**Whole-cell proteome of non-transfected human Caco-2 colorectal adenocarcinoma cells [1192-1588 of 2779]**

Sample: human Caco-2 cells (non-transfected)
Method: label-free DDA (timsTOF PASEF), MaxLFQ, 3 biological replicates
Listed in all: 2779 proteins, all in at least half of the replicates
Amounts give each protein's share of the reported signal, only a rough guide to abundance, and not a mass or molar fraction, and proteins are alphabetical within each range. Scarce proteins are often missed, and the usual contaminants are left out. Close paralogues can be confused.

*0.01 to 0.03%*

| Gene | Accession |
| --- | --- |
| AASDHPPT | Q9NRN7 |
| ABCB1 | P08183 |
| ABI1 | Q8IZP0 |
| ACBD3 | Q9H3P7 |
| ACOX1 | Q15067 |
| ADD3 | Q9UEY8 |
| ADRM1 | Q16186 |
| AGL | P35573 |
| AIFM1 | O95831 |
| AKAP8L | Q9ULX6 |
| AKR1A1 | P14550 |
| AKR1C3 | P42330 |
| ALDH3A2 | P51648 |
| ALDH9A1 | P49189 |
| ALG5 | Q9Y673 |
| ANK3 | Q12955 |
| ANKRD17 | O75179 |
| ANP32A | P39687 |
| AP1G1 | O43747 |
| AP2A1 | O95782 |
| AP3B1 | O00203 |
| APPL1 | Q9UKG1 |
| ARFGAP2 | Q8N6H7 |
| ARFGAP3 | Q9NP61 |
| ARHGAP17 | Q68EM7 |
| ARHGAP28 | Q9P2N2 |
| ARHGEF1 | Q92888 |
| ARHGEF2 | Q92974 |
| ARMC6 | Q6NXE6 |
| ARMT1 | Q9H993 |
| ASH1L | Q9NR48 |
| ASL | P04424 |
| ASMTL | O95671 |
| ASNS | P08243 |
| ATAD3A | Q9NVI7 |
| ATL3 | Q6DD88 |
| ATP1B3 | P54709 |
| ATP5MF | P56134 |
| ATP6V1B2 | P21281 |
| BABAM2 | Q9NXR7 |
| BAG2 | O95816 |
| BCAS2 | O75934 |
| BCKDHA | P12694 |
| BIN1 | O00499 |
| BLMH | Q13867 |
| BLVRB | P30043 |
| BOLA2 | Q9H3K6 |
| BPNT1 | O95861 |
| BSG | P35613 |
| C11orf98 | E9PRG8 |
| CAMK2D | Q13557 |
| CAMK2G | Q13555 |
| CAPN2 | P17655 |
| CAPZA1 | P52907 |
| CASK | O14936 |
| CASP8 | Q14790 |
| CC2D1A | Q6P1N0 |
| CCDC124 | Q96CT7 |
| CCDC134 | Q9H6E4 |
| CCNK | O75909 |
| CDC123 | O75794 |
| CDC5L | Q99459 |
| CDK11B/CDK11A | P21127 |
| CDK5RAP3 | Q96JB5 |
| CDV3 | Q9UKY7 |
| CEP164 | Q9UPV0 |
| CES1 | P23141 |
| CHCHD3 | Q9NX63 |
| CHID1 | Q9BWS9 |
| CIT | O14578 |
| CLCN7 | P51798 |
| CLTCL1 | P53675 |
| CNOT1 | A5YKK6 |
| COG4 | Q9H9E3 |
| COLGALT1 | Q8NBJ5 |
| COPS5 | Q92905 |
| COPS7A | Q9UBW8 |
| COQ8A | Q8NI60 |
| COX20 | Q5RI15 |
| CPD | O75976 |
| CPSF3 | Q9UKF6 |
| CPSF7 | Q8N684 |
| CRABP1 | P29762 |
| CRKL | P46109 |
| CSDE1 | O75534 |
| CTPS1 | P17812 |
| CUL4B | Q13620 |
| CYP2S1 | Q96SQ9 |
| CYRIB | Q9NUQ9 |
| CZIB | Q9NWV4 |
| DAB2 | P98082 |
| DARS2 | Q6PI48 |
| DCP1A | Q9NPI6 |
| DCXR | Q7Z4W1 |
| DDRGK1 | Q96HY6 |
| DDX42 | Q86XP3 |
| DDX50 | Q9BQ39 |
| DHCR24 | Q15392 |
| DIS3 | Q9Y2L1 |
| DKC1 | O60832 |
| DLAT | P10515 |
| DNAJA3 | Q96EY1 |
| DNAJB1 | P25685 |
| DNAJC8 | O75937 |
| DNMT1 | P26358 |
| DNPH1 | O43598 |
| DRG2 | P55039 |
| DUS2 | Q9NX74 |
| DYNC1LI2 | O43237 |
| DYNLL1 | P63167 |
| DYNLL2 | Q96FJ2 |
| EBNA1BP2 | Q99848 |
| EEA1 | Q15075 |
| EEF1A2 | Q05639 |
| EEF1E1 | O43324 |
| EIF2B2 | P49770 |
| EIF2B4 | Q9UI10 |
| EIF3F | O00303 |
| EIF4G2 | P78344 |
| ELAC2 | Q9BQ52 |
| ELOC | Q15369 |
| EMD | P50402 |
| EPB41L5 | Q9HCM4 |
| ERC1 | Q8IUD2 |
| ERGIC2 | Q96RQ1 |
| ESYT2 | A0FGR8 |
| EXOSC5 | Q9NQT4 |
| FAM114A1 | Q8IWE2 |
| FAM50A | Q14320 |
| FAM98A | Q8NCA5 |
| FASTKD2 | Q9NYY8 |
| FHL2 | Q14192 |
| FN3K | Q9H479 |
| GALNT6 | Q8NCL4 |
| GAPVD1 | Q14C86 |
| GDI1 | P31150 |
| GGCT | O75223 |
| GIT1 | Q9Y2X7 |
| GLO1 | Q04760 |
| GLOD4 | Q9HC38 |
| GNL3 | Q9BVP2 |
| GNPNAT1 | Q96EK6 |
| GOLGA2 | Q08379 |
| GOLGB1 | Q14789 |
| GPS1 | Q13098 |
| GRHPR | Q9UBQ7 |
| GTF3C2 | Q8WUA4 |
| GTPBP1 | O00178 |
| GTPBP10 | A4D1E9 |
| H2AC6/H2AC25/H2AC4/… | Q93077 |
| H2BC13/H2BC14/H2BC15/… | Q99880 |
| HADHB | P55084 |
| HARS1 | P12081 |
| HBS1L | Q9Y450 |
| HCFC1 | P51610 |
| HEATR3 | Q7Z4Q2 |
| HEXIM1 | O94992 |
| HK2 | P52789 |
| HMBS | P08397 |
| HMGN1 | P05114 |
| HP1BP3 | Q5SSJ5 |
| HPF1 | Q9NWY4 |
| HS2ST1 | Q7LGA3 |
| HSD17B10 | Q99714 |
| HSD17B11 | Q8NBQ5 |
| HSDL1 | Q3SXM5 |
| HSPBP1 | Q9NZL4 |
| IARS1 | P41252 |
| IDH3A | P50213 |
| IPO4 | Q8TEX9 |
| IPO9 | Q96P70 |
| IQGAP2 | Q13576 |
| ITPKC | Q96DU7 |
| KALRN | O60229 |
| KIF21A | Q7Z4S6 |
| KLHDC4 | Q8TBB5 |
| KPNA3 | O00505 |
| KPNA4 | O00629 |
| KPNA6/KPNA5 | O60684 |
| KTN1 | Q86UP2 |
| LAMA5 | O15230 |
| LAMB1 | P07942 |
| LARP4 | Q71RC2 |
| LEMD2 | Q8NC56 |
| LMO7 | Q8WWI1 |
| LNPEP | Q9UIQ6 |
| LRBA | P50851 |
| LRPAP1 | P30533 |
| LSR | Q86X29 |
| LSS | P48449 |
| LUC7L2/FMC1 | Q9Y383 |
| M6PR | P20645 |
| MACROD1 | Q9BQ69 |
| MAP2K2 | P36507 |
| MAP7 | Q14244 |
| MAPK1 | P28482 |
| MAPK14 | Q16539 |
| MCM3 | P25205 |
| MCTS1 | Q9ULC4 |
| MED23 | Q9ULK4 |
| MESD | Q14696 |
| METAP1 | P53582 |
| MIA3 | Q5JRA6 |
| MKI67 | P46013 |
| MMS19 | Q96T76 |
| MOV10 | Q9HCE1 |
| MRPL1 | Q9BYD6 |
| MRPL15 | Q9P015 |
| MRPL16 | Q9NX20 |
| MRPL19 | P49406 |
| MRPL48 | Q96GC5 |
| MRPL53 | Q96EL3 |
| MRPS26 | Q9BYN8 |
| MRPS31 | Q92665 |
| MRPS34 | P82930 |
| MRPS35 | P82673 |
| MRPS7 | Q9Y2R9 |
| MRRF | Q96E11 |
| MRTO4 | Q9UKD2 |
| MSMO1 | Q15800 |
| MTMR2 | Q13614 |
| MTPN | P58546 |
| MTX1 | Q13505 |
| MYG1 | Q9HB07 |
| MYH11 | P35749 |
| NASP | P49321 |
| NAT10 | Q9H0A0 |
| NCAPD2 | Q15021 |
| NCBP1 | Q09161 |
| NCK2 | O43639 |
| NDRG3 | Q9UGV2 |
| NDUFA5 | Q16718 |
| NDUFA9 | Q16795 |
| NDUFB5 | O43674 |
| NDUFS1 | P28331 |
| NFATC2 | Q13469 |
| NFKB2 | Q00653 |
| NFS1 | Q9Y697 |
| NIF3L1 | Q9GZT8 |
| NIP7 | Q9Y221 |
| NLN | Q9BYT8 |
| NNT | Q13423 |
| NOP58 | Q9Y2X3 |
| NRBP1 | Q9UHY1 |
| NSF | P46459 |
| NTMT1 | Q9BV86 |
| NUDCD1 | Q96RS6 |
| NUDT15 | Q9NV35 |
| NUDT19 | A8MXV4 |
| NUDT4/NUDT4B | Q9NZJ9 |
| NUP155 | O75694 |
| NUP50 | Q9UKX7 |
| NUTF2 | P61970 |
| ORC2 | Q13416 |
| PAFAH1B1 | P43034 |
| PARVB | Q9HBI1 |
| PATL1 | Q86TB9 |
| PAWR | Q96IZ0 |
| PDHA1 | P08559 |
| PDS5B | Q9NTI5 |
| PDXK | O00764 |
| PDZK1/PDZK1P1 | Q5T2W1 |
| PELO | Q9BRX2 |
| PGM1 | P36871 |
| PIGK | Q92643 |
| PITPNA | Q00169 |
| PITPNB | P48739 |
| PLIN3 | O60664 |
| PLOD1 | Q02809 |
| PLOD2 | O00469 |
| PMPCA | Q10713 |
| PNPT1 | Q8TCS8 |
| POLDIP3 | Q9BY77 |
| PPM1B | O75688 |
| PPP1R10 | Q96QC0 |
| PPP2R5C | Q13362 |
| PPP3CA/PPP3CB | Q08209 |
| PPP6R3 | Q5H9R7 |
| PRKAA1 | Q13131 |
| PRKAG1 | P54619 |
| PRKAR1A | P10644 |
| PRPF40A | O75400 |
| PRPF6 | O94906 |
| PRPSAP2 | O60256 |
| PRRC2C | Q9Y520 |
| PSIP1 | O75475 |
| PSMA7 | O14818 |
| PSMD9 | O00233 |
| PTCD3 | Q96EY7 |
| PUM2 | Q8TB72 |
| PYCR2 | Q96C36 |
| QRICH1 | Q2TAL8 |
| RAB11B/RAB11A | Q15907 |
| RAB18 | Q9NP72 |
| RAB3GAP2 | Q9H2M9 |
| RAB8A | P61006 |
| RBBP9 | O75884 |
| RBM17 | Q96I25 |
| RBM5 | P52756 |
| REEP5 | Q00765 |
| RIMOC1 | A6NDU8 |
| RIOK1 | Q9BRS2 |
| RNF20 | Q5VTR2 |
| RNPEP | Q9H4A4 |
| RNPS1 | Q15287 |
| RO60 | P10155 |
| ROCK2 | O75116 |
| RP2 | O75695 |
| RPL26 | P61254 |
| RPL34 | P49207 |
| RUVBL2 | Q9Y230 |
| SAE1 | Q9UBE0 |
| SARNP | P82979 |
| SART1 | O43290 |
| SCYL1 | Q96KG9 |
| SCYL2 | Q6P3W7 |
| SEC24B | O95487 |
| SEC24D | O94855 |
| SEC61B | P60468 |
| SF3A1 | Q15459 |
| SGPL1 | O95470 |
| SHMT1 | P34896 |
| SHPK | Q9UHJ6 |
| SLC12A2 | P55011 |
| SLC16A1 | P53985 |
| SLC25A4 | P12235 |
| SLTM | Q9NWH9 |
| SMARCB1 | Q12824 |
| SMARCC2 | Q8TAQ2 |
| SMARCD2 | Q92925 |
| SMC1A | Q14683 |
| SOAT1 | P35610 |
| SOD2 | P04179 |
| SPATS2L | Q9NUQ6 |
| SPR | P35270 |
| SQSTM1 | Q13501 |
| SRPK1 | Q96SB4 |
| SRPRB | Q9Y5M8 |
| SRSF11 | Q05519 |
| STAMBP | O95630 |
| STRN | O43815 |
| STX12 | Q86Y82 |
| SUB1 | P53999 |
| SUCLG1 | P53597 |
| SUCLG2 | Q96I99 |
| SUPT6H | Q7KZ85 |
| SYMPK | Q92797 |
| SYNE1 | Q8NF91 |
| TARS1 | P26639 |
| TBCB | Q99426 |
| TBL2 | Q9Y4P3 |
| TFB1M | Q8WVM0 |
| TIMM44 | O43615 |
| TJP1 | Q07157 |
| TKFC | Q3LXA3 |
| TMEM245 | Q9H330 |
| TMSB4X | P62328 |
| TNPO1 | Q92973 |
| TPD52 | P55327 |
| TPX2 | Q9ULW0 |
| TRMT10C | Q7L0Y3 |
| TRMT11 | Q7Z4G4 |
| TRNT1 | Q96Q11 |
| TST | Q16762 |
| TUBB6 | Q9BUF5 |
| TUBG1/TUBG2 | P23258 |
| TXNDC17 | Q9BRA2 |
| TXNRD1 | Q16881 |
| TYMS | P04818 |
| U2SURP | O15042 |
| UBA6 | A0AVT1 |
| UBE2L3/UBE2L5 | P68036 |
| UBE4A | Q14139 |
| UBFD1 | O14562 |
| UBTF | P17480 |
| UFD1 | Q92890 |
| UQCRB | P14927 |
| USP10 | Q14694 |
| USP14 | P54578 |
| USP15 | Q9Y4E8 |
| USP9X | Q93008 |
| UXS1 | Q8NBZ7 |
| VASP | P50552 |
| VAT1 | Q99536 |
| VPS72 | Q15906 |
| VRK1 | Q99986 |
| VTA1 | Q9NP79 |
| XPO7 | Q9UIA9 |
| XRN2 | Q9H0D6 |
| YIF1A | O95070 |
| YKT6 | O15498 |
| YLPM1 | P49750 |
| YME1L1 | Q96TA2 |
| YTHDF2 | Q9Y5A9 |
| ZCCHC8 | Q6NZY4 |
| ZMPSTE24 | O75844 |
| ZNF384 | Q8TF68 |